**Canis lupus ACVR1 – Serine/threonine-protein kinase receptor [E2RKJ3]**

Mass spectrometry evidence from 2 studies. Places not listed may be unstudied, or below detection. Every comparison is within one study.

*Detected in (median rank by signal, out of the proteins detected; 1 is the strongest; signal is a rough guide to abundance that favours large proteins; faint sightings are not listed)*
• endothelial colony-forming cells | no. 5000 of 7200 (1 study)

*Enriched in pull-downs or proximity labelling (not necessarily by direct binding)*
• claudin 1 pull-down vs GFP alone [anti-GFP pull-downs from MDCK-C7 cells expressing tagged human claudins or GFP]: 2.5-fold (n=4)
• claudin 5 pull-down vs GFP alone [anti-GFP pull-downs from MDCK-C7 cells expressing tagged human claudins or GFP]: 2.3-fold (n=4)